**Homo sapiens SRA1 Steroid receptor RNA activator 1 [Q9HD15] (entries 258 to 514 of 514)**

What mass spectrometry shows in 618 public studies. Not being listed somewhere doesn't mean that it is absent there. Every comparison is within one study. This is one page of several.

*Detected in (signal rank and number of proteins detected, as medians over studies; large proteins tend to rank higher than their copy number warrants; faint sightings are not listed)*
  HEK293 cells	#3500 of 7100 (28 studies, middle half 2800 to 4100)
  HAP1 cells	#3500 of 7100 (9 studies, middle half 2900 to 4500)
  SUM159PT cells	#3100 of 5600 (4 studies, 1200 to 3200)
  HEL cells	#3000 of 5500 (1 study)
  bone marrow plasma cells	#2900 of 4900 (2 studies, 1900 to 3800)
  lung adenocarcinoma cells	#3500 of 7100 (2 studies, 2500 to 4500)
  mobilized peripheral blood CD34+ cells	#3700 of 8300 (1 study)
  OVCAR-8 cells	#3300 of 6300 (2 studies, 3000 to 3500)
  CCRF-CEM cells	#2500 of 3600 (1 study)
  HCC1937 cells	#2600 of 4100 (1 study)
  BT-549 cells	#2800 of 4800 (3 studies, 2100 to 4200)
  22Rv1 cells	#3300 of 6300 (4 studies, 1700 to 4500)
  tumor pericytes	#3100 of 5600 (1 study)
  urothelial tumoroids	#2600 of 3800 (1 study)
  interventricular septum	#3100 of 5400 (1 study)
  H441 cells	#3700 of 7700 (2 studies, 3600 to 3700)
  SK-N-SH cells (Homo sapiens with Severe acute respiratory syndrome coronavirus 2)	#2800 of 4600 (1 study)
  lentoid bodies	#3900 of 8700 (1 study)
  colon	#3200 of 5800 (2 studies, 1900 to 4500)
  LOUCY cells	#2500 of 3600 (1 study)
  T24 cells	#2800 of 4400 (4 studies, 400 to 3700)
  SCC13 cells	#2700 of 4400 (1 study)
  bone marrow mesenchymal stem cells	#3100 of 5500 (2 studies, 2400 to 3700)
  aortic smooth muscle cells	#3000 of 5300 (1 study)
  bladder cancer cell lines	#2900 of 4900 (1 study)
  dental pulp stem cells	#2800 of 4400 (1 study)
  neurons	#3200 of 5800 (1 study)
  HepG2 cells	#3600 of 7200 (13 studies, middle half 3000 to 3900)
  SH-SY5Y cells	#3900 of 8700 (7 studies, 2900 to 5100)
  Hep3B2.1-7 cells	#3400 of 6600 (1 study)
  umbilical vein endothelial cells	#3400 of 6200 (2 studies, 2700 to 4000)
  451Lu cells	#2700 of 4000 (1 study)
  MM.1S cells	#3300 of 5900 (7 studies, 1900 to 3700)
  CaOV3 cells	#3000 of 5000 (1 study)
  LP-1 cells	#3900 of 8100 (1 study)
  embryoid bodies	#3600 of 7200 (1 study)
  OVSAHO cells	#3000 of 5000 (1 study)
  AC16 cells	#3500 of 6500 (2 studies, 2700 to 4300)
  DAOY cells	#3600 of 7000 (1 study)
  BT-474 cells	#3300 of 5800 (4 studies, 3000 to 3600)
  OCI-AML3 cells	#2900 of 4300 (3 studies, 2800 to 3100)
  left ventricle	#3600 of 6700 (2 studies, 3200 to 3900)
  Huh7 cells	#3800 of 7600 (7 studies, 2300 to 4800)
  QBI-293 cells	#3600 of 7000 (1 study)
  TEX cells	#3600 of 6800 (1 study)
  right atrium	#3100 of 5200 (1 study)
  liver	#3700 of 7000 (3 studies, 3400 to 4400)
  glioblastoma cells	#4100 of 8700 (2 studies, 3100 to 5100)
  N/TERT keratinocytes	#3000 of 4700 (1 study)
  SNU-423 cells	#3600 of 6600 (1 study)
  pancreatic duct-like organoids	#3100 of 5000 (2 studies, 2400 to 3800)
  NB4 cells	#3100 of 4900 (2 studies, 2600 to 3600)
  skull bone marrow	#2900 of 4300 (1 study)
  keratinocytes	#2900 of 4200 (3 studies, 2600 to 3200)
  Kasumi-1 cells	#3200 of 5000 (2 studies, 2700 to 3600)
  NCI-H1568 cells	#3800 of 7200 (1 study)
  EBC-1 cells	#3800 of 7100 (1 study)
  Ramos cells	#3600 of 6600 (3 studies, 2500 to 3700)
  cultured cancer cells	#4100 of 8300 (1 study)
  Huh7 xenograft tumor (Homo sapiens with Mus musculus)	#3000 of 4400 (1 study)
  RC-K8 cells	#4000 of 7800 (1 study)
  LNCaP AI cells	#3700 of 6700 (1 study)
  mammary epithelial and breast cancer cell lines	#3000 of 4300 (1 study)
  iPSC-derived retinal pigment epithelium	#3900 of 7600 (1 study)
  nasal epithelium ALI culture (Homo sapiens with Severe acute respiratory syndrome coronavirus 2)	#3000 of 4300 (1 study)
  A549 cells (Homo sapiens with Human adenovirus C serotype 5)	#3400 of 5600 (1 study)
  HFFF-TERT fibroblasts (Homo sapiens with Vaccinia virus)	#3800 of 6900 (2 studies, 3700 to 3800)
  SKOV3-IP1 cells	#3600 of 6300 (1 study)
  nasal epithelium ALI culture	#3000 of 4300 (1 study)
  VCaP cells	#3600 of 6300 (2 studies, 3300 to 3900)
  U1 cells (Homo sapiens with Human immunodeficiency virus 1)	#3700 of 6400 (1 study)
  peripheral blood mononuclear cells	#3600 of 6300 (2 studies, 3500 to 3700)
  Huh7 cells (Homo sapiens with Severe acute respiratory syndrome coronavirus 2)	#3500 of 5900 (2 studies, 2200 to 4800)
  HFFF-TERT fibroblasts	#3800 of 6900 (2 studies, 3700 to 3900)
  naive pluripotent stem cells	#3000 of 4300 (1 study)
  NT2-D1 cells	#3200 of 5000 (1 study)
  HEL92.1.7 cells	#3500 of 5800 (1 study)
  esophagus	#3500 of 5900 (2 studies, 3200 to 3900)
  CD34+ hematopoietic stem/progenitor cells	#3800 of 7000 (1 study)
  UT-7 cells	#3500 of 5900 (1 study)
  HFFF-TERT fibroblasts (Homo sapiens with human cytomegalovirus)	#3500 of 5800 (1 study)
  HLE-B3 cells	#3200 of 4600 (1 study)
  pelvis	#3400 of 5400 (1 study)
  KURAMOCHI cells	#3300 of 5100 (1 study)
  JHOC-5 cells	#3900 of 6900 (2 studies, 3400 to 4300)
  subcutaneous adipose tissue	#3200 of 4800 (2 studies, 2700 to 3700)
  osteoblasts	#3900 of 7100 (1 study)
  pericytes	#3800 of 6500 (1 study)
  RS4;11 cells	#3600 of 5800 (1 study)
  EGI-1 cells	#3600 of 5800 (1 study)
  NB1 cells	#4300 of 8300 (2 studies, 4000 to 4700)
  Burkitt lymphoma tumor	#3300 of 4900 (1 study)
  lung	#4700 of 9800 (2 studies, 4600 to 4800)
  choroid plexus organoids	#3800 of 6300 (1 study)
  monocyte-derived macrophages	#3600 of 5700 (2 studies, 3400 to 3800)
  Hs 578T cells	#3500 of 5500 (1 study)
  pluripotent stem cells	#3600 of 5600 (1 study)
  NCI-H660 cells	#4700 of 9500 (1 study)
  RCC4 cells	#3800 of 6300 (1 study)
  breast tumor	#3700 of 5800 (2 studies, 3300 to 4000)
  OECM-1 cells	#4000 of 6700 (1 study)
  OCI-Ly1 cells	#4300 of 7900 (1 study)
  Merkel cell carcinoma xenograft tumor (Homo sapiens with Mus musculus)	#5000 of 11000 (1 study)
  colon organoids	#4100 of 6800 (1 study)
  organotypic epidermis	#4100 of 6700 (1 study)
  cerebral organoids	#4200 of 7200 (4 studies, 2900 to 4900)
  SW1463 cells	#4600 of 8600 (1 study)
  A549-hACE2 cells (Homo sapiens with Severe acute respiratory syndrome coronavirus 2)	#4100 of 6700 (1 study)
  induced neurons	#4500 of 8100 (2 studies, 3400 to 5600)
  293T cells (Homo sapiens with Severe acute respiratory syndrome coronavirus 2)	#4400 of 7600 (1 study)
  293T cells	#4400 of 7600 (1 study)
  myocardium	#3900 of 6000 (1 study)
  tumor	#4000 of 6200 (1 study)
  PEO1 cells	#4000 of 6300 (1 study)
  A549-hACE2 cells	#4100 of 6700 (1 study)
  iPSC-derived neuronal cells	#4500 of 7600 (1 study)
  Ewing sarcoma xenograft tumors (Homo sapiens with Mus musculus)	#3800 of 5600 (1 study)
  cardiac organoids	#4200 of 6600 (1 study)
  pancreas	#4100 of 6300 (2 studies, 4000 to 4200)
  brain	#4100 of 6300 (1 study)
  pleura	#3900 of 5500 (1 study)
  Ishikawa cells	#4300 of 6800 (1 study)
  patient-derived tumoroids	#4300 of 6600 (1 study)
  articular chondrocytes	#4500 of 7200 (1 study)
  SaOS-2 cells	#4400 of 7000 (1 study)
  urothelial cells	#4500 of 7500 (1 study)
  giant cell tumor of bone cells	#4400 of 7000 (1 study)
  EOL-1 cells	#4100 of 5900 (1 study)
  ARPE-19 cells	#4300 of 6600 (2 studies, 2900 to 5700)
  Huh7 cells (Homo sapiens with SARS coronavirus)	#4300 of 6500 (1 study)
  urothelial cells (Homo sapiens with BK polyomavirus)	#4600 of 7500 (1 study)
  jejunal enteroids	#4400 of 6700 (1 study)
  exocrine pancreas	#4400 of 6700 (1 study)
  VL-17A cells	#4200 of 6100 (1 study)
  NALM-6 cells	#4900 of 8100 (1 study)
  Huh7 cells (Homo sapiens with MERS coronavirus)	#4500 of 6900 (1 study)
  osteosarcoma cells	#4600 of 7100 (1 study)
  HMC3 cells	#4900 of 8100 (2 studies, 4900 to 5000)
  iPSC-derived microglia	#4500 of 6700 (2 studies, 4200 to 4800)
  THP-1 macrophages (Homo sapiens with Vaccinia virus)	#4700 of 7200 (1 study)
  MelJuSo cells	#4500 of 6700 (1 study)
  endothelial colony forming cells	#5100 of 8300 (1 study)
  OPM-2 cells	#5000 of 8100 (1 study)
  KBM-7 cells	#4900 of 7500 (1 study)
  iPSC-derived dopaminergic neurons	#5300 of 8800 (1 study)
  HFFF2 cells (Homo sapiens with Human betaherpesvirus 5)	#4700 of 6800 (1 study)
  T-ALL cells	#4900 of 7500 (1 study)
  ovarian tumor	#5200 of 8100 (2 studies, 4900 to 5500)
  gastric cancer cell lines	#5000 of 7500 (1 study)
  BE(2)-C cells	#5000 of 7400 (1 study)
  BT-20 cells	#5300 of 8100 (1 study)
  Calu-3 cells (Homo sapiens with Severe acute respiratory syndrome coronavirus 2)	#5100 of 7400 (3 studies, 4600 to 5200)
  valve interstitial cells	#5200 of 7600 (1 study)
  renal proximal tubular epithelial cells	#5200 of 7500 (1 study)
  renal proximal tubular epithelial cells (Homo sapiens with BK polyomavirus)	#5200 of 7500 (1 study)
  iPSC-derived neural cells	#5500 of 8300 (1 study)
  head and neck squamous cell carcinoma tumor	#5800 of 9200 (1 study)
  iPSC-derived macrophages	#5900 of 9100 (1 study)
  colorectal tumor	#6200 of 10000 (1 study)
  COR-L24 cells	#5900 of 8500 (1 study)
  D283 Med cells	#6500 of 9600 (1 study)

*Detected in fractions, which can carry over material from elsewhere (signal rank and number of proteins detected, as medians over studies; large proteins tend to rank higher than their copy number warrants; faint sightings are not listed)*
  fibroblasts, cytosol (Homo sapiens with Murine respirovirus)	#1500 of 5900 (1 study)
  fibroblasts, cytosol	#1500 of 6100 (1 study)
  IMR-90 cells, soluble fraction	#2000 of 7100 (1 study)

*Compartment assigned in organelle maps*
  cytosol	SGBS adipocytes, SGBS preadipocytes, A549 cells

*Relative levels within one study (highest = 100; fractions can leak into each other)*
  haematopoietic and lymphoid cancer cell lines 100, kidney cancer cell lines 80, pleura cancer cell lines 80, autonomic ganglia cancer cell lines 76, down to biliary tract cancer cell lines 27
  T47D cells 100, MDA-MB-157 cells 88, HCC38 cells 75, SUM149PT cells 69, down to HCC1419 cells 50
  HT-29 cells 100, RKO cells 61, induced pluripotent stem cells 48
  foreskin fibroblasts 100, embryonic stem cells 62, embryoid bodies 56
  SD-1 cells 100, SIG-M5 cells 92, SKM-1 cells 90, PLB-985 cells 66, down to KG-1 cells 10
  CCRF-SB cells 100, COG-LL-356h cells 91, TALL-104 cells 76, DND-41 cells 75, down to ALL-PO cells 28
  RPE1 cells 100, HCT116 cells 77, HEK293T cells 70, U2OS cells 50
  HLE cells 100, PH5CH hepatocytes 84, HLF cells 82, HuH-6 cells 76, down to Hep3B cells 38
  HLE cells 100, PH5CH cells 83, HLF cells 82, Huh-6 cells 75, down to Hep3B cells 38

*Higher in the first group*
  human ASC/TERT1 adipose-derived mesenchymal stem cells carrying an empty vector; osteogenic induction for 14 days vs growth medium (day 0), mock control cells: 2× (n=3)
  primary B cells isolated from human peripheral blood and cultured; EBV infection (2 days) vs uninfected: 2.3× (n=3)
  primary B cells isolated from human peripheral blood and cultured; EBV infection (4 days) vs uninfected: 2.4× (n=3)
  primary B cells isolated from human peripheral blood and cultured; EBV infection (7 days) vs uninfected: 2.4× (n=3)
  primary B cells isolated from human peripheral blood and cultured; EBV infection (14 days) vs uninfected: 2.3× (n=3)
  primary B cells isolated from human peripheral blood and cultured; EBV infection (28 days) vs uninfected: 2.9× (n=3)
  chromatin fraction of human BLaER1 cells; 24 h after induction vs uninduced, both DMSO vehicle: 2.6× (n=3)
  surgically resected breast tissue from patients with triple-negative breast cancer; triple-negative breast tumor vs matched adjacent non-tumor tissue: 2.9× (n=9)
  human NCI-H1299 lung adenocarcinoma cells; PFN1 overexpression vs empty vector: 6.9× (n=3)
  immature hepatocytes (day 16 of differentiation) derived from human embryonic stem cells; HNF4A DNA-binding domain deletion vs wild type, at day 16: quantified only in Day 16 DBD mutant (n=4)
  human HT-1080 fibrosarcoma cells; miR-940 overexpression vs control pre-miR transfection: 1.6× (n=4)
  proliferative early-passage human IMR90 lung fibroblasts; Inflachromene (5 days) vs untreated: 1.9× (n=3)
  human induced pluripotent stem cells differentiated into keratinocytes in culture; passage 0 vs day 17 of differentiation: 1.9× (n=5)
  human K029A melanoma cells; chronic BRAF-inhibitor resistant vs parental, both DMSO-treated: 1.3× (n=3)
  liver tissue from patients with hepatocellular carcinoma; hepatocellular carcinoma tumor vs adjacent non-tumor tissue: 1.5× (n=124)
  liver tissue of hepatocellular carcinoma patients; hepatocellular carcinoma tumor vs matched adjacent non-tumor tissue: 1.8× (n=8)
  formalin-fixed paraffin-embedded liver tissue from patients with hepatocellular carcinoma; lymphocyte-rich hepatocellular carcinoma vs adjacent normal tissue: 1.8× (n=13)
  human MCF7 breast cancer cells; STARD7 shRNA knockdown vs control shRNA: 1.6× (n=3)
  human induced pluripotent stem cell-derived retinal pigment epithelium monolayers; 12 h after enzymatic dissociation vs undissociated monolayer: 1.4× (n=3)
  human induced pluripotent stem cell-derived retinal pigment epithelium monolayers; 48 h after enzymatic dissociation vs undissociated monolayer: 1.5× (n=3)
  in vitro differentiated human SGBS adipocytes; 10 µM TCBPS vs DMSO (8 days): 1.5× (n=4)
  human WERI-RB1 retinoblastoma cells; etoposide-resistant WERI-ETOR vs parental WERI-RB1: 2.6× (n=5)

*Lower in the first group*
  human 22Rv1 prostate cancer cells vs human RWPE-1 benign prostate epithelial cells; 22Rv1 prostate cancer cells vs benign RWPE-1 cells, both in MEM: 1.8× (n=3)
  human A1847 ovarian cancer cells; dBET6-resistant vs parental: 2.2× (n=4)
  human A1847 ovarian cancer cells; thalidomide-degrader-resistant vs parental: 2.7× (n=4)
  10-week cortical organoids differentiated from human induced pluripotent stem cells vs human induced pluripotent stem cells (UCLiOO017-A-1 line); cortical organoids (IDMA medium) vs undifferentiated iPSCs: 7.1× (n=3)
  10-week cortical organoids differentiated from human induced pluripotent stem cells vs human induced pluripotent stem cells (UCLiOO017-A-1 line); cortical organoids (BrainPhys medium) vs undifferentiated iPSCs: 5.3× (n=3)
  microdissected parenchymal regions of pancreas from pancreatic ductal adenocarcinoma patients; neoplastic parenchyma vs histologically healthy acinar parenchyma: 3.3× (n=9)
  human HEK293 Flp-In T-REx cells; ATP5MG-tFT expression vs no fusion protein: quantified only in no fusion (n=4)
  human HEK293 Flp-In T-REx cells; ATP5MG-tFT vs ILE-Deg-tFT expression: quantified only in ILE-Deg-tFT (n=4)
  human HEK293T cells; chronic heat stress 39 °C for 1 day vs 37 °C, wild type: 1.7× (n=3)
  human HMC3 microglial cells; Torin2 (24 h) vs DMSO: 2.1× (n=3)
  secreted proteins in serum-free conditioned medium of human HS-5 bone marrow stromal cells; LYN knockout vs wild type: quantified only in LYN WT (n=3)
  human hiPSC-derived Ngn2-induced neurons vs human hiPSCs; Ngn2-induced neurons (18 days) vs hiPSCs: 3.5× (n=2)
  H9 human embryonic stem cells differentiating into induced neurons by NGN2 induction; day 10 vs day 0 of neuronal differentiation: 1.4× (n=2)
  H9 human embryonic stem cells differentiating into induced neurons by NGN2 induction; day 12 vs day 0 of neuronal differentiation: 1.6× (n=2)
  day-12 induced neurons derived from human H9 embryonic stem cells; ATG12 knockout vs wild type: 1.3× (n=3)
  human iPSC-derived cells carrying doxycycline-inducible NGN2, cultured feeder-free; day 7 of neuronal induction vs undifferentiated iPSCs: 2.7× (n=3)
  human iPSC-derived cells carrying doxycycline-inducible NGN2, cultured feeder-free; day 14 of neuronal induction vs undifferentiated iPSCs: 3.1× (n=3)
  human induced pluripotent stem cells 201B7 vs human dermal fibroblasts HDF1388 in culture; iPSC 201B7 vs parental dermal fibroblasts: 1.8× (n=3)
  human iPSC-derived cardiomyocytes; day 60 vs day 5 of maturation, wild type: 2.5× (n=3)
  human KOLF2.1J iPSCs differentiated into neurons in culture; day 7 of neuronal differentiation vs undifferentiated iPSCs: 3.8× (n=5)
  human KOLF2.1J iPSCs differentiated into neurons in culture; day 10 of neuronal differentiation vs undifferentiated iPSCs: 2.4× (n=5)
  human KOLF2.1J iPSCs differentiated into neurons in culture; day 14 of neuronal differentiation vs undifferentiated iPSCs: 2.7× (n=5)
  human KOLF2.1J iPSCs differentiated into neurons in culture; day 21 of neuronal differentiation vs undifferentiated iPSCs: 2.5× (n=5)
  human KOLF2.1J iPSCs differentiated into neurons in culture; day 28 of neuronal differentiation vs undifferentiated iPSCs: 3.2× (n=5)
  human Ff-I01 iPSCs differentiated into hepatocyte-like cells in 2D culture; day 7 of differentiation vs day 0 iPSCs: 2× (n=3)
  human Ff-I01 iPSCs differentiated into hepatocyte-like cells in 2D culture; day 9 of differentiation vs day 0 iPSCs: 2.3× (n=3)
  human Ff-I01 iPSCs differentiated into hepatocyte-like cells in 2D culture; day 11 of differentiation vs day 0 iPSCs: 2.6× (n=3)
  human Ff-I01 iPSCs differentiated into hepatocyte-like cells in 2D culture; day 13 of differentiation vs day 0 iPSCs: 2.8× (n=3); this study has 2 more such comparisons
  immortalized human KM155C25 skeletal muscle satellite cells; differentiation day 1 (24 h) vs proliferating myoblasts (day -1): 1.5× (n=3)
  immortalized human KM155C25 skeletal muscle satellite cells; differentiation day 2 (48 h) vs proliferating myoblasts (day -1): 1.3× (n=3)
  immortalized human KM155C25 skeletal muscle satellite cells; differentiation day 4 (96 h) vs proliferating myoblasts (day -1): 1.3× (n=3)
  human LUHMES cells differentiated towards neurons in culture; day 15 of differentiation vs day 0, wild type: 2.6× (n=3)
  human MCF-7 breast cancer cells FACS-sorted from 3D spheroids; co-culture with neural progenitor cells vs spheroids alone: 1.8× (n=4)
  human MDA-MB-231 breast cancer cells; palbociclib (7 days) vs DMSO, in serum-containing medium: 1.3× (n=2)
  human PaTu-8902 pancreatic cancer cells; 500 nM brequinar (7 days) vs DMSO: 1.6× (n=3)
  human PaTu-8902 pancreatic cancer cells; 5 uM brequinar (7 days) vs DMSO: 1.3× (n=3)
  human PSN1 pancreatic cancer cells; JNJ-64619178 plus indisulam (96 h) vs DMSO: 1.7× (n=8)
  human ReNcell neural stem cells differentiated into neurons; day 8 vs day 0 of neuronal induction, 2D culture: 1.8× (n=2)
  human ReNcell neural stem cells differentiated into neurons; day 18 vs day 0 of neuronal induction, 2D culture: 1.7× (n=2)
  human ReNcell neural stem cells differentiated into neurons; day 3 vs day 0 of neuronal induction, 3D culture: 1.7× (n=2)
  human ReNcell neural stem cells differentiated into neurons; day 8 vs day 0 of neuronal induction, 3D culture: 1.9× (n=2)
  human ReNcell neural stem cells differentiated into neurons; day 18 vs day 0 of neuronal induction, 3D culture: 1.9× (n=2)
  human SW620 colorectal adenocarcinoma cells vs human SW480 colorectal adenocarcinoma cells; SW620 vs SW480 cells: 1.3× (n=3)
  PMA-differentiated human THP-1 macrophages; MVA infection (12 h) vs mock-infected (12 h): 1.4× (n=2)
  PMA-differentiated human THP-1 macrophages; MVA infection with cytosine arabinoside (12 h) vs mock-infected (12 h): 1.3× (n=2)

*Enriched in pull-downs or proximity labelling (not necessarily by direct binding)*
  probe-labelled protein enrichments from human HEK293T cells; N3pSof probe (200 µM) vs DMSO: 2.5× (n=4)

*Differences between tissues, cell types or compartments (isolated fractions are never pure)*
  Homo sapiens CD4+ T cells; nucleus vs cytosol, resting cells: 3.7× lower (n=3)
  Homo sapiens CD4+ T cells; membrane/organelle fraction vs cytosol, resting cells: 2.7× lower (n=3)
  Homo sapiens; fibroblasts vs iPSCs: 1.4× higher (n=3)
  Homo sapiens; foreskin fibroblasts vs H9 embryonic stem cells: 1.6× higher (n=3)
  Homo sapiens; foreskin fibroblasts vs HS980 embryonic stem cells: 1.5× higher (n=3)
  Homo sapiens; HepG2 cells vs PH5CH hepatocytes: 1.5× lower (n=3)
  Homo sapiens; HT-29 cells vs iPSCs: 2× higher (n=3)
  human neural stem cells; nucleus vs whole cell input: 1.8× lower (n=4)
  human neural stem cells; nucleus vs cytosol: 1.8× lower (n=4)
  Homo sapiens; hSYN1::dTomato+ neurons vs SOX2::EGFP+ progenitors at day 90: 1.5× lower (n=3)
  Homo sapiens; hSYN1::dTomato+ neurons vs SOX2::EGFP+ progenitors at day 120: 1.4× lower (n=3)
  Homo sapiens; fibroblast-like synoviocytes vs mesenchymal stromal cells: 2.1× lower (n=5)

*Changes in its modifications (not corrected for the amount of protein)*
  S48 phosphorylation (Q9HD15): human U251 glioblastoma cells; 10 µM ALGERNON (72 h) vs untreated: 4.2× higher (n=4)
  S57 phosphorylation (Q9HD15): human SW-480 colorectal adenocarcinoma cells; LB-100 (4 µM, 12 h) vs untreated: 2.1× higher (n=4)
  S75 phosphorylation (Q9HD15): differentiated human SGBS adipocytes at day 12; 2 µM rosiglitazone vs solvent control: 1.9× lower (n=4)